Felis catus DNAJC3 (DnaJ homolog subfamily C member 3)

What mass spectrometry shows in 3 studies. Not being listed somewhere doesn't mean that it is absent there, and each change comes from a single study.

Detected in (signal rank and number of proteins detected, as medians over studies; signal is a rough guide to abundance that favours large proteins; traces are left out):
oocytes [#120 of 3200 (1 study)]
renal cortex [#780 of 2600 (1 study)]
blood serum [#840 of 1600 (1 study)]